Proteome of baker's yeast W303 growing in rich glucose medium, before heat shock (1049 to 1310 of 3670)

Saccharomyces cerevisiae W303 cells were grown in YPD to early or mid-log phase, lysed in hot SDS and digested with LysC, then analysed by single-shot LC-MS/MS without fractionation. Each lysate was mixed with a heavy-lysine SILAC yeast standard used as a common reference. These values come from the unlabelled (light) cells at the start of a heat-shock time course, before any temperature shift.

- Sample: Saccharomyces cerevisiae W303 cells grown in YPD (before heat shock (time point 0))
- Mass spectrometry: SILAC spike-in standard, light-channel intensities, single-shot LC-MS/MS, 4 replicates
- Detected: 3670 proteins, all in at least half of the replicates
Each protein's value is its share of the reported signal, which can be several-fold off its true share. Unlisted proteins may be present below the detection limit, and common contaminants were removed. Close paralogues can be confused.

- MGR3 [Q04472] | 58 ppm
- FMP41 [P53889] | 58 ppm
- SRM1 [P21827] | 58 ppm
- SPC110 [P32380] | 58 ppm
- COQ1 [P18900] | 58 ppm
- MET12 [P46151] | 58 ppm
- KEL1 [P38853] | 58 ppm
- CYC8 [P14922] | 58 ppm
- RSC58 [Q07979] | 58 ppm
- SST2 [P11972] | 58 ppm
- GNT1 [Q12096] | 58 ppm
- SPA2 [P23201] | 58 ppm
- RPS29B [P41058] | 57 ppm
- TRP4 [P07285] | 57 ppm
- QCR7 [P00128] | 57 ppm
- SDS22 [P36047] | 57 ppm
- PNC1 [P53184] | 57 ppm
- SFA1 [P32771] | 57 ppm
- RPC17 [P47076] | 57 ppm
- MCY1 [P53206] | 56 ppm
- HEM1 [P09950] | 56 ppm
- MEU1 [Q07938] | 56 ppm
- YGP1 [P38616] | 56 ppm
- KEI1 [Q06346] | 56 ppm
- RPN11 [P43588] | 56 ppm
- GET2 [P40056] | 56 ppm
- YNR034W-A [Q3E841] | 56 ppm
- NRK1 [P53915] | 56 ppm
- ATP7 [P30902] | 56 ppm
- SPN1 [Q06505] | 56 ppm
- YGL082W [P53155] | 56 ppm
- SAM2 [P19358] | 56 ppm
- PHO81 [P17442] | 55 ppm
- IPI3 [P53877] | 55 ppm
- NPL3 [Q01560] | 55 ppm
- TPS3 [P38426] | 55 ppm
- SMT3 [Q12306] | 55 ppm
- RPL7B [Q12213] | 55 ppm
- APA2 [P22108] | 55 ppm
- YLR179C [Q06252] | 55 ppm
- ARG3 [P05150] | 55 ppm
- MRPS18 [P42847] | 55 ppm
- DBP7 [P36120] | 55 ppm
- ARO7 [P32178] | 55 ppm
- EXO84 [P38261] | 55 ppm
- SAS10 [Q12136] | 54 ppm
- MLC1 [P53141] | 54 ppm
- UTP30 [P36144] | 54 ppm
- SQT1 [P35184] | 54 ppm
- BUD20 [Q08004] | 54 ppm
- BNI5 [P53890] | 54 ppm
- RIB5 [P38145] | 54 ppm
- TAF12 [Q03761] | 54 ppm
- RKI1 [Q12189] | 54 ppm
- FOL1 [P53848] | 54 ppm
- RVS167 [P39743] | 54 ppm
- SWA2 [Q06677] | 54 ppm
- CDC25 [P04821] | 53 ppm
- MSD1 [P15179] | 53 ppm
- YLR419W [Q06698] | 53 ppm
- PBP4 [Q07362] | 53 ppm
- PDX1 [P16451] | 53 ppm
- DRN1 [P53255] | 53 ppm
- PRE3 [P38624] | 53 ppm
- ETR1 [P38071] | 53 ppm
- UGO1 [Q03327] | 53 ppm
- SEC5 [P89102] | 53 ppm
- VPS74 [Q06385] | 53 ppm
- GUT1 [P32190] | 53 ppm
- PGA3 [Q12746] | 53 ppm
- YTA12 [P40341] | 52 ppm
- RIM11 [P38615] | 52 ppm
- GIM3 [P53900] | 52 ppm
- EGD1 [Q02642] | 52 ppm
- SOD2 [P00447] | 52 ppm
- MVP1 [P40959] | 52 ppm
- PWP1 [P21304] | 52 ppm
- YMR196W [Q04336] | 52 ppm
- COX9 [P07255] | 52 ppm
- APL2 [P36000] | 52 ppm
- ECM29 [P38737] | 52 ppm
- RBA50 [Q04418] | 51 ppm
- VMA8 [P32610] | 51 ppm
- PBY1 [P38254] | 51 ppm
- PMT1 [P33775] | 51 ppm
- GET1 [P53192] | 51 ppm
- NOP8 [Q08287] | 51 ppm
- MRI1 [Q06489] | 51 ppm
- YCR016W [P25617] | 51 ppm
- YFR006W [P43590] | 51 ppm
- RFC4 [P40339] | 51 ppm
- EMG1 [Q06287] | 51 ppm
- PEX19 [Q07418] | 51 ppm
- SPC2 [Q04969] | 51 ppm
- SMC1 [P32908] | 51 ppm
- SYP1 [P25623] | 51 ppm
- GCN5 [Q03330] | 51 ppm
- NQM1 [P53228] | 50 ppm
- PRC1 [P00729] | 50 ppm
- CKA1 [P15790] | 50 ppm
- COX15 [P40086] | 50 ppm
- AMS1 [P22855] | 50 ppm
- CAR1 [P00812] | 50 ppm
- SEC65 [P29478] | 50 ppm
- LOS1 [P33418] | 50 ppm
- POB3 [Q04636] | 50 ppm
- PNO1 [Q99216] | 50 ppm
- LCB1 [P25045] | 50 ppm
- RPF1 [P38805] | 50 ppm
- NUP192 [P47054] | 49 ppm
- GTT3 [P39996] | 49 ppm
- SIN3 [P22579] | 49 ppm
- MDH2 [P22133] | 49 ppm
- TRM8 [Q12009] | 49 ppm
- GPI16 [P38875] | 49 ppm
- HAA1 [Q12753] | 49 ppm
- FOX2 [Q02207] | 49 ppm
- TIM10 [P87108] | 49 ppm
- SSQ1 [Q05931] | 49 ppm
- ODC1 [Q03028] | 49 ppm
- NOP16 [P40007] | 49 ppm
- RBL2 [P48606] | 49 ppm
- HAM1 [P47119] | 49 ppm
- YCF1 [P39109] | 49 ppm
- POM152 [P39685] | 49 ppm
- ESF1 [Q06344] | 49 ppm
- PRE10 [P21242] | 48 ppm
- YOR238W [Q08634] | 48 ppm
- GPA2 [P10823] | 48 ppm
- PCS60 [P38137] | 48 ppm
- SRP40 [P32583] | 48 ppm
- COX6 [P00427] | 48 ppm
- PPT1 [P53043] | 48 ppm
- PHB1 [P40961] | 48 ppm
- UTP14 [Q04500] | 48 ppm
- LRP1 [P38801] | 48 ppm
- SNQ2 [P32568] | 48 ppm
- HMG2 [P12684] | 48 ppm
- DAP2 [P18962] | 48 ppm
- UBP2 [Q01476] | 48 ppm
- SNC2 [P33328] | 48 ppm
- PHO8 [P11491] | 48 ppm
- TFA2 [P36145] | 48 ppm
- CTA1 [P15202] | 48 ppm
- GAP1 [P19145] | 48 ppm
- VPS27 [P40343] | 48 ppm
- DOT5 [P40553] | 48 ppm
- MRP1 [P10662] | 48 ppm
- TUM1 [Q08686] | 48 ppm
- RRD2 [Q12461] | 47 ppm
- PRO1 [P32264] | 47 ppm
- RGD1 [P38339] | 47 ppm
- PCM1 [P38628] | 47 ppm
- COG8 [Q04632] | 47 ppm
- ABP140 [Q08641] | 47 ppm
- YML131W [Q03102] | 47 ppm
- SWI3 [P32591] | 47 ppm
- EHT1 [P38295] | 47 ppm
- UTP6 [Q02354] | 47 ppm
- PGM1 [P33401] | 47 ppm
- RAD33 [Q04231] | 46 ppm
- RPT2 [P40327] | 46 ppm
- PKC1 [P24583] | 46 ppm
- PHO84 [P25297] | 46 ppm
- MRPL17 [P36528] | 46 ppm
- RFC2 [P40348] | 46 ppm
- UFD4 [P33202] | 46 ppm
- IMD4 [P50094] | 46 ppm
- YVH1 [Q02256] | 46 ppm
- DRS1 [P32892] | 46 ppm
- EXP1 [Q07541] | 46 ppm
- YPR127W [Q06494] | 46 ppm
- SUR2 [P38992] | 45 ppm
- PRP22 [P24384] | 45 ppm
- QCR10 [P37299] | 45 ppm
- SNU114 [P36048] | 45 ppm
- SNF1 [P06782] | 45 ppm
- SSO2 [P39926] | 45 ppm
- BRR2 [P32639] | 45 ppm
- YCP4 [P25349] | 45 ppm
- TRM2 [P33753] | 45 ppm
- SSE2 [P32590] | 45 ppm
- YME2 [P32843] | 45 ppm
- MAD1 [P40957] | 44 ppm
- MIC10 [Q96VH5] | 44 ppm
- PUS4 [P48567] | 44 ppm
- YCL012C [Q8J0M4] | 44 ppm
- TPO3 [Q06451] | 44 ppm
- HEM15 [P16622] | 44 ppm
- ADE8 [P04161] | 44 ppm
- PAM17 [P36147] | 44 ppm
- TAE1 [P38340] | 44 ppm
- SEC61 [P32915] | 44 ppm
- CSE1 [P33307] | 44 ppm
- THO1 [P40040] | 44 ppm
- APN1 [P22936] | 44 ppm
- HBT1 [Q07653] | 44 ppm
- AIM36 [Q03798] | 44 ppm
- VMA6 [P32366] | 44 ppm
- UTP8 [P53276] | 44 ppm
- SLY1 [P22213] | 44 ppm
- SGN1 [P40561] | 44 ppm
- SBH1 [P52870] | 43 ppm
- ITC1 [P53125] | 43 ppm
- TEC1 [P18412] | 43 ppm
- NSA2 [P40078] | 43 ppm
- VPS5 [Q92331] | 43 ppm
- MDY2 [Q12285] | 43 ppm
- MRPL6 [P32904] | 43 ppm
- PAC10 [P48363] | 43 ppm
- CKB1 [P43639] | 43 ppm
- KTR3 [P38130] | 43 ppm
- GLC3 [P32775] | 43 ppm
- APD1 [P38281] | 43 ppm
- ARC18 [Q05933] | 43 ppm
- GIM5 [Q04493] | 43 ppm
- CNB1 [P25296] | 43 ppm
- HEL2 [Q05580] | 43 ppm
- BYE1 [P36106] | 42 ppm
- TIF4632 [P39936] | 42 ppm
- MNN11 [P46985] | 42 ppm
- QCR6 [P00127] | 42 ppm
- MEF1 [P25039] | 42 ppm
- MDM20 [Q12387] | 42 ppm
- END3 [P39013] | 42 ppm
- RDL1 [Q12305] | 42 ppm
- PHO91 [P27514] | 42 ppm
- RSM26 [P47141] | 42 ppm
- RKM1 [Q08961] | 42 ppm
- URA3 [P03962] | 42 ppm
- TYR1 [P20049] | 42 ppm
- NUP133 [P36161] | 42 ppm
- RQC2 [Q12532] | 42 ppm
- ZNG1 [P53729] | 42 ppm
- MSS51 [P32335] | 41 ppm
- ARP5 [P53946] | 41 ppm
- HHT1 [P61830] | 41 ppm
- NVJ2 [Q06833] | 41 ppm
- YME1 [P32795] | 41 ppm
- SGF73 [P53165] | 41 ppm
- NOP9 [P47077] | 41 ppm
- CET1 [O13297] | 41 ppm
- PSE1 [P32337] | 41 ppm
- CIT3 [P43635] | 41 ppm
- MRPL1 [Q04599] | 41 ppm
- GLC8 [P41818] | 41 ppm
- ARC15 [P40518] | 41 ppm
- TUB3 [P09734] | 41 ppm
- SEC66 [P33754] | 41 ppm
- CAR2 [P07991] | 41 ppm
- HRR25 [P29295] | 41 ppm
- CBP3 [P21560] | 40 ppm
- INM1 [P38710] | 40 ppm
- URA6 [P15700] | 40 ppm
- CKI1 [P20485] | 40 ppm
- MLP2 [P40457] | 40 ppm
- PFY1 [P07274] | 40 ppm
- UBP15 [P50101] | 40 ppm
- AIM21 [P40563] | 40 ppm
- YER134C [P40081] | 40 ppm
- SKI2 [P35207] | 40 ppm
- SRP54 [P20424] | 40 ppm